**Protein abundance in untreated Mycobacterium tuberculosis cell pellets [1-381 of 1906]**

Cells of Mycobacterium tuberculosis (strain HKBS1) were grown in culture without drug, pelleted and analysed by label-free LC-MS/MS. These untreated cultures served as the reference for a study of how streptomycin and telaprevir affect the bacterial proteome.

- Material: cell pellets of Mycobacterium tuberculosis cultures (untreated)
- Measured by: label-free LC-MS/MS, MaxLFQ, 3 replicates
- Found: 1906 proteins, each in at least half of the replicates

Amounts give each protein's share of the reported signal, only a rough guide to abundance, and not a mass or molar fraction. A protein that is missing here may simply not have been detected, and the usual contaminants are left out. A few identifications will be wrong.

Symbol	Protein name	Amount (%)
hspX	Alpha-crystallin	2.1
groEL2	Chaperonin GroEL 2	2.1
hupB	DNA-binding protein HupB	1.7
acpM	Meromycolate extension acyl carrier protein	1.6
groES	Co-chaperonin GroES	1.6
Rv0863	Conserved hypothetical protein	0.85
Rv2623	Universal stress protein Rv2623	0.85
tuf	Elongation factor Tu	0.84
cspA	Probable cold shock protein A	0.82
Rv1211	Conserved protein	0.79
mihF	Integration host factor	0.78
argG	Argininosuccinate synthase	0.73
lsr2	Nucleoid-associated protein Lsr2	0.67
mymT	Metallothionein	0.57
Rv2159c	Alkyl hydroperoxide reductase Rv2159c	0.57
atpD	ATP synthase subunit beta	0.56
Rv1738	Uncharacterized protein Rv1738	0.51
groEL1	Chaperonin GroEL 1	0.5
accA3	Biotin-dependent acyl-coenzyme A carboxylase alpha3 subunit	0.49
lldD	Putative L-lactate dehydrogenase	0.48
rplJ	Large ribosomal subunit protein uL10	0.47
dnaK	Chaperone protein DnaK	0.47
hrp1	Hypoxic response protein 1	0.46
rplL	Large ribosomal subunit protein bL12	0.46
atpA	ATP synthase subunit alpha	0.44
Rv3127	Uncharacterized protein Rv3127	0.43
echA3	Probable enoyl-CoA hydratase EchA3 (enoyl hydrase) (unsaturated acyl-CoA hydratase) (crotonase)	0.42
desA1	Putative acyl-[acyl-carrier-protein] desaturase DesA1	0.41
hbhA	Heparin-binding hemagglutinin	0.39
Rv2005c	Universal stress protein Rv2005c	0.37
pepA	Probable cytosol aminopeptidase	0.37
devR	DNA-binding transcriptional activator DevR/DosR	0.36
metE	5-methyltetrahydropteroyltriglutamate--homocysteine methyltransferase	0.36
cpsY	Exopolysaccharide phosphotransferase CpsY	0.34
rpsE	Small ribosomal subunit protein uS5	0.33
rpsR1	Small ribosomal subunit protein bS18A	0.33
rpsD	Small ribosomal subunit protein uS4	0.33
rpsI	Small ribosomal subunit protein uS9	0.33
kasA	3-oxoacyl-[acyl-carrier-protein] synthase 1	0.33
mtrA	DNA-binding response regulator MtrA	0.32
rplW	Large ribosomal subunit protein uL23	0.32
pstS1	Phosphate-binding protein PstS 1	0.32
fadA2	Probable acetyl-CoA acyltransferase FadA2 (3-ketoacyl-CoA thiolase) (beta-ketothiolase)	0.32
Rv3716c	Nucleoid-associated protein Rv3716c	0.31
rplQ	Large ribosomal subunit protein bL17	0.31
Rv3224	Possible iron-regulated short-chain dehydrogenase/reductase	0.31
rplD	Large ribosomal subunit protein uL4	0.31
fabG4	3-oxoacyl-[acyl-carrier-protein] reductase [NADH]	0.31
glnA1	Glutamine synthetase	0.31
rplB	Large ribosomal subunit protein uL2	0.29
rplP	Large ribosomal subunit protein uL16	0.29
fdxA	Ferredoxin	0.29
rpsB	Small ribosomal subunit protein uS2	0.28
rpsM	Small ribosomal subunit protein uS13	0.28
rpoA	DNA-directed RNA polymerase subunit alpha	0.28
dlaT	Dihydrolipoyllysine-residue acetyltransferase component of pyruvate dehydrogenase complex	0.28
dnaX	DNA polymerase III subunit gamma/tau	0.28
rpsS	Small ribosomal subunit protein uS19	0.28
rpsG	Small ribosomal subunit protein uS7	0.28
rplE	Large ribosomal subunit protein uL5	0.28
rplU	Large ribosomal subunit protein bL21	0.28
rplX	Large ribosomal subunit protein uL24	0.27
TB18.5		0.27
rpmF	Large ribosomal subunit protein bL32	0.27
etfA	Electron transfer flavoprotein subunit alpha	0.27
fadD32	Long-chain-fatty-acid--AMP ligase FadD32	0.26
rpsT	Small ribosomal subunit protein bS20	0.26
fadD31	Probable acyl-CoA ligase FadD31 (acyl-CoA synthetase) (acyl-CoA synthase)	0.26
rpsF	Small ribosomal subunit protein bS6	0.26
bfrB	Bacterioferritin BfrB	0.26
rpsC	Small ribosomal subunit protein uS3	0.26
rplC	Large ribosomal subunit protein uL3	0.26
pknD	Serine/threonine-protein kinase PknD	0.25
rpmC	Large ribosomal subunit protein uL29	0.25
rpsJ	Small ribosomal subunit protein uS10	0.25
pks13	Polyketide synthase Pks13	0.25
rplR	Large ribosomal subunit protein uL18	0.24
rpsA	Small ribosomal subunit protein bS1	0.24
rplT	Large ribosomal subunit protein bL20	0.24
tpx	Thiol peroxidase	0.24
rplA	Large ribosomal subunit protein uL1	0.24
Rv2302	Uncharacterized protein Rv2302	0.23
mkl	Probable ribonucleotide transport ATP-binding protein mkl	0.23
rpsK	Small ribosomal subunit protein uS11	0.23
Rv0148	Putative short-chain type dehydrogenase/reductase Rv0148	0.23
moxR1	Chaperone MoxR1	0.23
sseC2	Uncharacterized protein Rv0814c	0.23
Rv0831c	Conserved protein	0.22
gnd2	Probable 6-phosphogluconate dehydrogenase,decarboxylating Gnd2	0.22
trxA	Thioredoxin	0.22
rpsL	Small ribosomal subunit protein uS12	0.22
Rv2030c	Uncharacterized protein Rv2030c	0.22
Rv3131	Putative NAD(P)H nitroreductase Rv3131	0.21
wag31	Cell wall synthesis protein Wag31	0.21
rplI	Large ribosomal subunit protein bL9	0.21
rpsQ	Small ribosomal subunit protein uS17	0.21
hns	Histone-like protein Rv3852	0.21
Rv1996	Universal stress protein Rv1996	0.21
rpmA	Large ribosomal subunit protein bL27	0.21
tgs1	Probable diacyglycerol O-acyltransferase tgs1	0.2
rpmG2	Large ribosomal subunit protein bL33B	0.2
fadD2	Probable fatty-acid-CoA ligase FadD2 (fatty-acid-CoA synthetase) (fatty-acid-CoA synthase)	0.2
rplM	Large ribosomal subunit protein uL13	0.2
Rv1636	Universal stress protein Rv1636	0.2
Rv2468c	Uncharacterized protein Rv2468c	0.2
ppiA	Peptidyl-prolyl cis-trans isomerase A	0.19
pmmA	Probable phosphomannomutase PmmA (PMM) (phosphomannose mutase)	0.19
Rv3207c	Conserved protein	0.19
Rv2226	Uncharacterized protein Rv2226	0.19
gyrA	DNA gyrase subunit A	0.19
acg	Putative NAD(P)H nitroreductase acg	0.19
rpoC	DNA-directed RNA polymerase subunit beta'	0.19
icd-2	Isocitrate dehydrogenase [NADP] 2	0.19
Rv2285	Putative diacyglycerol O-acyltransferase Rv2285	0.19
rpsP	Small ribosomal subunit protein bS16	0.19
eccC3	ESX-3 secretion system protein EccC3	0.19
lprG	Lipoarabinomannan carrier protein LprG	0.19
Rv0088	Uncharacterized protein Rv0088	0.19
rplF	Large ribosomal subunit protein uL6	0.18
lpqE	Putative lipoprotein LpqE	0.18
rplY	Large ribosomal subunit protein bL25	0.18
Rv1488	Uncharacterized protein Rv1488	0.18
rpmD	Large ribosomal subunit protein uL30	0.18
atpFH	ATP synthase subunit b-delta	0.18
fbpA	Diacylglycerol acyltransferase/mycolyltransferase Ag85A	0.17
Rv3269	Conserved protein	0.17
lpqH	Lipoprotein LpqH	0.17
rplS	Large ribosomal subunit protein bL19	0.17
Rv2629	Uncharacterized protein Rv2629	0.17
fdxC	Probable ferredoxin FdxC	0.17
sodC	Superoxide dismutase [Cu-Zn]	0.17
rplV	Large ribosomal subunit protein uL22	0.17
rpoB	DNA-directed RNA polymerase subunit beta	0.17
rpsO	Small ribosomal subunit protein uS15	0.16
fbpC	Diacylglycerol acyltransferase/mycolyltransferase Ag85C	0.16
Rv0079	Dormancy associated translation inhibitor	0.16
lipR	Putative acetyl-hydrolase LipR	0.16
kasB	3-oxoacyl-[acyl-carrier-protein] synthase 2	0.16
Rv3720	Probable fatty acid methyltransferase Rv3720	0.16
nusG	Transcription termination/antitermination protein NusG	0.15
crp	CRP-like cAMP-activated global transcriptional regulator	0.15
htpG	Chaperone protein HtpG	0.15
fbpB	Diacylglycerol acyltransferase/mycolyltransferase Ag85B	0.15
Rv2632c	Uncharacterized protein Rv2632c	0.15
rpmE	Large ribosomal subunit protein bL31	0.15
rplK	Large ribosomal subunit protein uL11	0.15
Rv2091c	Uncharacterized protein Rv2091c	0.14
pnp	Polyribonucleotide nucleotidyltransferase	0.14
nrdE	Ribonucleoside-diphosphate reductase subunit alpha	0.14
Rv1543	Uncharacterized oxidoreductase Rv1543	0.14
Rv3699	Conserved protein	0.14
serA	D-3-phosphoglycerate dehydrogenase	0.14
infA	Translation initiation factor IF-1	0.14
vapB10	Putative antitoxin VapB10	0.14
Rv0315	Possible beta-1,3-glucanase precursor	0.14
mhuD	Heme oxygenase (mycobilin-producing)	0.14
rip3	Putative zinc metalloprotease Rip3	0.13
bkdC	Dihydrolipoyllysine-residue acyltransferase component of branched-chain alpha-ketoacid dehydrogenase complex	0.13
fhaA	FHA domain-containing protein FhaA	0.13
greA	Transcription elongation factor GreA	0.13
qcrA	Cytochrome bc1 complex Rieske iron-sulfur subunit	0.13
qcrC	Cytochrome bc1 complex cytochrome c subunit	0.13
rplO	Large ribosomal subunit protein uL15	0.13
desA2	Putative acyl-[acyl-carrier-protein] desaturase DesA2	0.13
Rv0247c	Probable succinate dehydrogenase [iron-sulfur subunit] (succinic dehydrogenase)	0.13
Rv1871c	Conserved protein	0.13
Rv3528c	Unknown protein	0.13
Rv1771	L-gulono-1,4-lactone dehydrogenase	0.13
mmaA4	Hydroxymycolate synthase MmaA4	0.13
infB	Translation initiation factor IF-2	0.13
Rv2204c	Protein Rv2204c	0.12
atpG	ATP synthase gamma chain	0.12
Rv2969c	Possible conserved membrane or secreted protein	0.12
rpsH	Small ribosomal subunit protein uS8	0.12
Rv2028c	Universal stress protein Rv2028c	0.12
glgB	1,4-alpha-glucan branching enzyme GlgB	0.12
rho	Transcription termination factor Rho	0.12
gap	Glyceraldehyde-3-phosphate dehydrogenase	0.12
hadB	(3R)-hydroxyacyl-ACP dehydratase subunit HadB	0.12
espF	ESX-1 secretion-associated protein EspF	0.12
fadB2	3-hydroxybutyryl-CoA dehydrogenase	0.12
clpC1	ATP-dependent Clp protease ATP-binding subunit ClpC1	0.12
clpP2	ATP-dependent Clp protease proteolytic subunit 2	0.12
etfB	Electron transfer flavoprotein subunit beta	0.12
Rv3099c	Conserved protein	0.12
Rv3678c	Conserved protein	0.12
Rv0569	Uncharacterized protein Rv0569	0.12
espR	Nucleoid-associated protein EspR	0.12
Rv2624c	Universal stress protein Rv2624c	0.12
secE2	Calcium dodecin	0.12
tsf	Elongation factor Ts	0.12
rplN	Large ribosomal subunit protein uL14	0.11
accD6	Biotin-dependent acetyl-/propionyl-coenzyme A carboxylase beta6 subunit	0.11
embR	Transcriptional regulatory protein EmbR	0.11
Rv0147	Probable aldehyde dehydrogenase (NAD+) dependent	0.11
ettA	Energy-dependent translational throttle protein EttA	0.11
msl3	Mycolipanoate synthase	0.11
Rv2231c	Histidinol-phosphate aminotransferase Rv2231c	0.11
Rv0250c	Uncharacterized protein Rv0250c	0.11
Rv0580c	Conserved protein	0.11
ahcY	Adenosylhomocysteinase	0.11
tgs2	Probable diacyglycerol O-acyltransferase tgs2	0.11
ftsE	Cell division ATP-binding protein FtsE	0.11
fusA	Elongation factor G	0.11
clpP1	ATP-dependent Clp protease proteolytic subunit 1	0.11
pspA	PspA protein	0.11
TB9.4		0.11
Rv3091	Conserved protein	0.11
ilvC	Ketol-acid reductoisomerase (NADP(+))	0.11
Rv0248c	Probable succinate dehydrogenase [iron-sulfur subunit] (succinic dehydrogenase)	0.1
ctaC	Cytochrome c oxidase subunit 2	0.1
katG	Catalase-peroxidase	0.1
ctaD	Probable cytochrome c oxidase subunit 1	0.1
trpC	Indole-3-glycerol phosphate synthase	0.1
dapD	2,3,4,5-tetrahydropyridine-2,6-dicarboxylate N-succinyltransferase	0.1
pepA	Probable serine protease PepA (serine proteinase) (MTB32A)	0.1
Rv2627c	Uncharacterized protein Rv2627c	0.1
grpE	Protein GrpE	0.1
hsaG	Propanal dehydrogenase (CoA-propanoylating)	0.1
espG5	ESX-5 secretion-associated protein EspG5	0.1
rne	Ribonuclease E	0.1
Rv3489	Unknown protein	0.098
dhmA1	Haloalkane dehalogenase 1	0.098
Rv0634A	Uncharacterized protein Rv0634A	0.097
inhA	Enoyl-[acyl-carrier-protein] reductase [NADH]	0.097
acn	Aconitate hydratase A	0.097
frr	Ribosome-recycling factor	0.097
Rv3850	Conserved protein	0.096
rpsZ	Small ribosomal subunit protein uS14B	0.096
Rv2004c	Uncharacterized protein Rv2004c	0.096
rpmJ	Large ribosomal subunit protein bL36	0.096
Rv1919c	Conserved protein	0.096
eccE3	ESX-3 secretion system protein EccE3	0.096
fadD15	Long-chain-fatty-acid--CoA ligase FadD15	0.096
TB16.3		0.096
Rv1489	Conserved protein	0.095
fadD28	Long-chain-fatty-acid--AMP ligase FadD28	0.095
Rv3273	Probable transmembrane carbonic anhydrase (carbonate dehydratase) (carbonic dehydratase)	0.095
cspB	Probable cold shock-like protein B CspB	0.094
infC	Translation initiation factor IF-3	0.094
prrA	Transcriptional regulatory protein PrrA	0.094
secA1	Protein translocase subunit SecA 1	0.094
qcrB	Cytochrome bc1 complex cytochrome b subunit	0.094
Rv0810c	Conserved hypothetical protein	0.094
bagA	ATPase BagA	0.093
mdh	Malate dehydrogenase	0.093
tatA	Sec-independent protein translocase protein TatA	0.092
gyrB	DNA gyrase subunit B	0.092
Rv1893	Conserved hypothetical protein	0.092
Rv0068	Probable oxidoreductase	0.091
pup	Prokaryotic ubiquitin-like protein Pup	0.091
ilvH	Putative acetolactate synthase small subunit	0.091
cdh	Probable CDP-diacylglycerol pyrophosphatase	0.091
murA	UDP-N-acetylglucosamine 1-carboxyvinyltransferase	0.091
lpqM	Possible lipoprotein peptidase LpqM	0.091
ddn	Deazaflavin-dependent nitroreductase	0.09
ppiB	Probable peptidyl-prolyl cis-trans isomerase B	0.09
sodB	Superoxide dismutase [Fe]	0.09
fadE24	Probable acyl-CoA dehydrogenase FadE24	0.09
phoP	Possible two component system response transcriptional positive regulator PhoP	0.089
eccA3	ESX-3 secretion system protein EccA3	0.088
Rv0007	Uncharacterized protein Rv0007	0.088
cmaA2	Cyclopropane mycolic acid synthase 2	0.088
tig	Trigger factor	0.088
htdX	3-hydroxyacyl-thioester dehydratase X	0.087
gabD2	Putative succinate-semialdehyde dehydrogenase [NADP(+)] 2	0.087
metK	S-adenosylmethionine synthase	0.087
Rv0183	Monoacylglycerol lipase	0.086
Rv2721c	Possible conserved transmembrane alanine and glycine rich protein	0.086
Rv0473	Possible conserved transmembrane protein	0.086
Rv0338c	Probable iron-sulfur-binding reductase	0.085
nuoE	NADH-quinone oxidoreductase subunit E	0.085
Rv2520c	Possible conserved membrane protein	0.085
ftsZ	Cell division protein FtsZ	0.085
Rv2074	F420H(2)-dependent biliverdin reductase	0.084
atpF	ATP synthase subunit b	0.084
mmaA2	Cyclopropane mycolic acid synthase MmaA2	0.084
Rv3134c	Universal stress protein Rv3134c	0.083
Rv0730	GCN5-related N-acetyltransferase	0.083
gdh	NAD-specific glutamate dehydrogenase	0.083
Rv2952	Phthiotriol/phenolphthiotriol dimycocerosates methyltransferase	0.083
lpdC	Dihydrolipoyl dehydrogenase	0.083
echA21	Possible enoyl-CoA hydratase EchA21 (enoyl hydrase) (unsaturated acyl-CoA hydratase) (crotonase)	0.083
serB2	Phosphoserine phosphatase SerB2	0.083
lipF	Carboxylesterase/phospholipase LipF	0.082
fas	Probable fatty acid synthase Fas (fatty acid synthetase)	0.082
Rv2563	Uncharacterized ABC transporter permease Rv2563	0.082
Rv0559c	Uncharacterized protein Rv0559c	0.082
ffh	Signal recognition particle protein	0.082
garA	Glycogen accumulation regulator GarA	0.081
ispG	4-hydroxy-3-methylbut-2-en-1-yl diphosphate synthase (flavodoxin)	0.081
mas	Probable multifunctional mycocerosic acid synthase membrane-associated Mas	0.08
umaA	S-adenosylmethionine-dependent methyltransferase UmaA	0.079
Rv0048c	Uncharacterized protein Rv0048c	0.078
bcp	Putative peroxiredoxin Rv2521	0.078
Rv0787A	Conserved protein	0.078
Rv1638A	Conserved hypothetical protein	0.078
secA2	Protein translocase subunit SecA 2	0.077
nrdZ	Vitamin B12-dependent ribonucleoside-diphosphate reductase	0.076
esxO	ESAT-6-like protein EsxO	0.076
Rv2280	Uncharacterized FAD-linked oxidoreductase Rv2280	0.076
Rv2564	Uncharacterized ABC transporter ATP-binding protein Rv2564	0.075
eccA1	ESX-1 secretion system protein EccA1	0.075
fecB	Probable FEIII-dicitrate-binding periplasmic lipoprotein FecB	0.075
ricR	Copper-sensing transcriptional repressor RicR	0.075
ino1	Inositol-3-phosphate synthase	0.075
mraZ	Transcriptional regulator MraZ	0.075
espL	ESX-1 secretion-associated protein EspL	0.074
Rv0439c	Probable dehydrogenase/reductase	0.074
mce1D	Mce-family protein Mce1D	0.074
Rv0686	Probable membrane protein	0.074
ponA2		0.074
htrA1	Probable serine protease HtrA1	0.073
fadA3	Probable beta-ketoacyl CoA thiolase FadA3	0.073
cydA	Probable integral membrane cytochrome D ubiquinol oxidase (subunit I) CydA (cytochrome BD-I oxidase subunit I)	0.073
Rv3161c	Possible dioxygenase	0.072
devS	Oxygen sensor histidine kinase response regulator DevS/DosS	0.072
pks2	Phthioceranic/hydroxyphthioceranic acid synthase	0.072
pcaA	Cyclopropane mycolic acid synthase 3	0.072
Rv2061c	Conserved protein	0.072
Rv1770	Conserved protein	0.072
Rv2509	Probable short-chain type dehydrogenase/reductase	0.072
vapC10	Ribonuclease VapC10	0.072
Rv2298	Uncharacterized oxidoreductase Rv2298	0.072
eccB3	ESX-3 secretion system ATPase EccB3	0.072
mce1B	Mce-family protein Mce1B	0.072
Rv2927c	Uncharacterized protein Rv2927c	0.071
eno	Enolase	0.071
mprA	Response regulator MprA	0.071
Rv1544	Possible ketoacyl reductase	0.071
atsB	Probable arylsulfatase AtsB (aryl-sulfate sulphohydrolase) (sulfatase)	0.071
lpqD	Probable conserved lipoprotein LpqD	0.07
gltX	Glutamate--tRNA ligase	0.07
accD5	Biotin-dependent acetyl-/propionyl-coenzyme A carboxylase beta5 subunit	0.07
Rv2699c	Conserved hypothetical protein	0.07
ask	Aspartokinase	0.07
Rv0426c	Possible transmembrane protein	0.07
nuoH	NADH-quinone oxidoreductase subunit H	0.07
sucD	Succinate--CoA ligase [ADP-forming] subunit alpha	0.069
topA	DNA topoisomerase 1	0.069
lppX	Putative phthiocerol dimycocerosate transporter LppX	0.069
eccD3	ESX-3 secretion system protein EccD3	0.069
mce1C	Mce-family protein Mce1C	0.068
gltA2	Citrate synthase 1	0.068
Rv2971	Aldo-keto reductase Rv2971	0.068
fadA	Putative acyltransferase Rv0859	0.068
mtb12	Low molecular weight antigen MTB12	0.067
bagB	ATPase BagB	0.067
mabA	3-oxoacyl-[acyl-carrier-protein] reductase MabA	0.067
Rv3718c	Conserved protein	0.067
lpqG	Probable conserved lipoprotein LpqG	0.067
fadE10	Probable acyl-CoA dehydrogenase FadE10	0.067
hom	Homoserine dehydrogenase	0.067
Rv0479c	Uncharacterized protein Rv0479c	0.066
parB	Probable chromosome-partitioning protein ParB	0.066
Rv1218c	Multidrug efflux system ATP-binding protein Rv1218c	0.066
fadE23	Probable acyl-CoA dehydrogenase FadE23	0.066
moxR2	Probable methanol dehydrogenase transcriptional regulatory protein MoxR2	0.066
cwsA	Cell wall synthesis protein CwsA	0.065
adoK	Adenosine kinase	0.065
yajC	Sec translocon accessory complex subunit YajC	0.064
lprK	Possible Mce-family lipoprotein LprK (Mce-family lipoprotein Mce1E)	0.064
Rv3365c	Conserved protein	0.064
adhB	Alcohol dehydrogenase B	0.064
fabD	Malonyl CoA-acyl carrier protein transacylase	0.064
ppsE	Phenolphthiocerol/phthiocerol polyketide synthase subunit E	0.064
hpf	Ribosome hibernation promotion factor	0.064
Rv2161c	Conserved protein	0.064
guaB	Inosine-5'-monophosphate dehydrogenase	0.064
sucC	Succinate--CoA ligase [ADP-forming] subunit beta	0.063
pyrH	Uridylate kinase	0.063
Rv0108c	Hypothetical protein	0.063
ephD	Probable oxidoreductase EphD	0.063
lgt	Phosphatidylglycerol--prolipoprotein diacylglyceryl transferase	0.063
vapB47	Antitoxin VapB47	0.063
hemD	Probable uroporphyrin-III C-methyltransferase HemD (uroporphyrinogen III methylase) (urogen III methylase) (SUMT) (urogen III methylase) (UROM)	0.063
Rv1703c	Probable O-methyltransferase Rv1703c	0.062
rpmI	Large ribosomal subunit protein bL35	0.062
Rv3311	Conserved protein	0.062
nuoG	NADH-quinone oxidoreductase subunit G	0.061
dnaJ1	Chaperone protein DnaJ 1	0.061

Alongside chaperones (GroEL2, GroES, DnaK), ribosomal proteins and the meromycolate acyl carrier protein AcpM, several proteins of the DosR hypoxia and dormancy regulon rank high, among them alpha-crystallin HspX, Rv2623, Hrp1, Rv1738 and DevR itself. This points to cultures in which part of the population had shifted toward a low-oxygen or stationary-phase state.